Glycine max LOC100500267 (Uncharacterized protein)

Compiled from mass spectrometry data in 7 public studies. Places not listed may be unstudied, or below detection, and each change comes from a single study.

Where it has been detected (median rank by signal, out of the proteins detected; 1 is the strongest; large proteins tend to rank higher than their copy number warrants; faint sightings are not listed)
* leaf | rank 500 of 1900 (3 studies, 330 to 1600)
* seed | rank 920 of 3500 (1 study)
* root | rank 2200 of 5500 (1 study)
* radicle | rank 1900 of 3100 (1 study)
* alternative protein food | rank 2400 of 4300 (1 study)

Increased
* first trifoliate leaves of soybean (Williams 82) seedlings grown hydroponically; low phosphate vs high phosphate: 2.2× (n=3)